## LOC_Os10g42100, Pyruvate kinase in Oryza sativa

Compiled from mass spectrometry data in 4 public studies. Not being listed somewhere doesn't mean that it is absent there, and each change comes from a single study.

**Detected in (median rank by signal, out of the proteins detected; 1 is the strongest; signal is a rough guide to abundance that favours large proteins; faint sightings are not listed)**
  anther; no. 350 of 1700 (1 study)
  leaf; no. 930 of 4500 (2 studies, 620 to 1200)
  shoot (Oryza sativa with Rhizoctonia solani); no. 1200 of 4300 (1 study)
  shoot; no. 1400 of 4300 (1 study)
  leaf (Oryza sativa with Magnaporthe oryzae); no. 1300 of 2300 (1 study)